**pntAA – proton-translocating NAD(P)(+) transhydrogenase, Pseudomonas putida**

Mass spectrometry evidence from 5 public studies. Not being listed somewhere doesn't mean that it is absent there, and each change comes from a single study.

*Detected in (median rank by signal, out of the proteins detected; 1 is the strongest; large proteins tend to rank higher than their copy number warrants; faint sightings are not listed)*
• cultured cells — #820 of 2600 (5 studies, 600 to 970)

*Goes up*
• Pseudomonas putida KT2440 CRISPRi strains engineered for isoprenol production; CRISPRi PP_0368+PP_0528+PP_0812 vs control strain: 60-fold (n=3)
• Pseudomonas putida KT2440 CRISPRi strains engineered for isoprenol production; CRISPRi PP_0368+PP_0751+PP_0812+PP_0815 vs control strain: 11-fold (n=3)
• Pseudomonas putida KT2440 CRISPRi strains engineered for isoprenol production; CRISPRi PP_0368+PP_0751+PP_0812 vs control strain: 33-fold (n=3)
• Pseudomonas putida KT2440 CRISPRi strains engineered for isoprenol production; CRISPRi PP_0368+PP_0751+PP_0813 vs control strain: 27-fold (n=3); this study has 15 more such comparisons